**grxB – Glutaredoxin 2 in Escherichia coli**

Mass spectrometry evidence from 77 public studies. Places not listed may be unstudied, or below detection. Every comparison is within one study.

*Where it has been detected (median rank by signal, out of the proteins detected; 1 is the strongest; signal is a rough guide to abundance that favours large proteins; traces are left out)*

  cultured cells (Escherichia coli with Escherichia phage hildybeyeler) | rank 110 of 2400 (1 study)
  cultured cells (Escherichia coli with Piromyces finnis) | rank 300 of 1600 (1 study)
  biofilm | rank 390 of 2100 (2 studies, 280 to 490)
  cultured cells | rank 350 of 1600 (65 studies, middle half 190 to 500)
  adhered cells | rank 400 of 1000 (1 study)
  cultured cells (Escherichia coli with Escherichia virus T7) | rank 680 of 2700 (1 study)
  cultured cells (Escherichia coli with Eggerthella lenta) | rank 490 of 1300 (1 study)
  SNU-C5 cells (Homo sapiens with Escherichia coli) | rank 6100 of 9100 (1 study)

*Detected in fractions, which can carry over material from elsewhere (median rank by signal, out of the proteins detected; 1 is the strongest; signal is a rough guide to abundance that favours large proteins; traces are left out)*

  cultured cells, OOPS interphase | rank 150 of 1100 (1 study)
  cultured cells, Tris-soluble fraction | rank 180 of 830 (1 study)
  cultured cells, soluble fraction | rank 300 of 2100 (1 study)
  culture medium (Escherichia phage lambda with Escherichia coli) | rank 360 of 1500 (1 study)
  cultured cells, insoluble fraction | rank 570 of 2100 (1 study)

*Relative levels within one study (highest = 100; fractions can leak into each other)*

  fractions of cultured cells: Tris-soluble fraction 100

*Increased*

  L31 deletion vs wild type — Escherichia coli K-12 MG1655 cells — 1.7x (n=3)
  editing-deficient IleRS vs wild-type IleRS, both with clpB deletion and valine added — Escherichia coli K-12 cells — 1.5x (n=4)
  editing-deficient IleRS vs wild-type IleRS, both with clpB deletion and norvaline added — Escherichia coli K-12 cells — 1.8x (n=4)
  valine added vs no addition, editing-deficient IleRS with clpB deletion — Escherichia coli K-12 cells — 1.7x (n=4)
  norvaline added vs no addition, editing-deficient IleRS with clpB deletion — Escherichia coli K-12 cells — 1.9x (n=4); this study has 2 more such comparisons
  fur deletion vs wild type, anaerobic growth — uropathogenic Escherichia coli CFT073 cells grown in MOPS glucose minimal medium — 1.6x (n=3)
  rpoB H526Y mutant vs wild type — Escherichia coli MG1655 cultures grown to mid-log phase — 2.2x (n=3)
  early stationary phase vs exponential phase — Escherichia coli K-12 DH5α cells grown in M9LB medium — 1.9x (n=3)
  early stationary phase vs exponential phase — OOPS interphase (protein-RNA adducts) from UV-cross-linked Escherichia coli K-12 DH5α cells grown in M9LB medium — 1.8x (n=3)
  sdsR deletion vs wild type — Escherichia coli K-12 MG1655 cells grown in Gutnick minimal medium and nitrogen-starved for 24 h — 1.4x (n=3)
  2,2'-dipyridyl (iron chelation) vs no chelator, in tusA deletion — Escherichia coli BW25113 cells grown anaerobically in LB with nitrate — 1.6x (n=3)
  tolC ybjP double deletion vs wild type, exponential phase — Escherichia coli BW25113 cells grown in Mueller Hinton broth, exponential phase — 1.7x (n=3)
  tolC ybjP double deletion vs wild type, stationary phase — Escherichia coli BW25113 cells grown in Mueller Hinton broth, stationary phase — 1.7x (n=3)

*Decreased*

  TMN-selected variant TMN_2 vs parental strain, both water controls — biofilms of Escherichia coli variant TMN_2 derived from strain Ec1655 vs biofilms of Escherichia coli strain Ec1655 — 1.8x (n=4)
  periplasmic hGH production (DsbA signal peptide) vs empty vector — Escherichia coli W3110 Δrha cells carrying a rhamnose-inducible expression vector, grown in LB — quantified only in empty vector (n=3)
  periplasmic hGH production (Hbp signal peptide) vs empty vector — Escherichia coli W3110 Δrha cells carrying a rhamnose-inducible expression vector, grown in LB — quantified only in empty vector (n=3)
  periplasmic hGH production (OmpA signal peptide) vs empty vector — Escherichia coli W3110 Δrha cells carrying a rhamnose-inducible expression vector, grown in LB — quantified only in empty vector (n=3)
  periplasmic hGH production (PhoA signal peptide) vs empty vector — Escherichia coli W3110 Δrha cells carrying a rhamnose-inducible expression vector, grown in LB — quantified only in empty vector (n=3)
  90 min outgrowth vs stationary phase (0 min) — Escherichia coli K-12 cells growing in LB — 2.4x (n=2)
  miaA deletion vs wild type — extraintestinal pathogenic Escherichia coli strain UTI89 grown in LB to mid-log phase — 3.3x (n=3)
  hfq deletion vs wild type — Escherichia coli K-12 MG1655 cells grown in Gutnick minimal medium and nitrogen-starved for 24 h — 2.5x (n=3)
  nitroxoline-resistant mutant M10 vs wild type — Escherichia coli ATCC 25922 grown to early stationary phase in Mueller-Hinton broth — 3.1x (n=4)
  5x rnpA49 amplification vs rnpA49 parent, both at 40 C — Escherichia coli K-12 MG1655 cultures — 1.3x (n=2)
  mnmA deletion vs wild type — Escherichia coli BW25113 cells grown anaerobically in LB with nitrate — 1.7x (n=3)
  corramycin (0.125x MIC) vs DMSO — Escherichia coli ATCC 25922 cells grown in LB to early stationary phase — 1.8x (n=4)
  K4M* strain vs K4e parental strain, during mevalonate production — engineered formatotrophic Escherichia coli K4 strains carrying the mevalonate pathway plasmid — 2.3x (n=4)
  evolved K4Me1 vs K4e parental strain, during mevalonate production — engineered formatotrophic Escherichia coli K4 strains carrying the mevalonate pathway plasmid — 3.6x (n=4)
  evolved K4Me2 vs K4e parental strain, during mevalonate production — engineered formatotrophic Escherichia coli K4 strains carrying the mevalonate pathway plasmid — 8.5x (n=4)
  K4M* strain vs K4e parental strain — engineered formatotrophic Escherichia coli K4 strains — 1.8x (n=3); this study has 2 more such comparisons
  glucose plus casamino acids vs glucose only, wild type — Escherichia coli BW25113 cells grown in M9 minimal medium — 1.8x (n=3)
  glucose plus casamino acids vs glucose only, argR deletion — Escherichia coli BW25113 cells grown in M9 minimal medium — 2x (n=3)
  glucose plus casamino acids vs glucose only, strain LY177 — Escherichia coli cells grown in M9 minimal medium — 2.5x (n=3)

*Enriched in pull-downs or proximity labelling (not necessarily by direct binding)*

  PL10 probe enrichment vs DMSO — probe-labelled proteins enriched from live Escherichia coli K12 ΔpdxJ cells — 2.1x (n=3)

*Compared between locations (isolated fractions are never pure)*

  Tris/Triton X-100-soluble fraction vs Tris-soluble fraction — Escherichia coli K-12 MG1655 cells grown in LB to early stationary phase — quantified only in Tris-soluble (n=3)
  outer membrane vesicles vs parent whole bacteria — Escherichia coli cultured cells — 40x higher (n=3)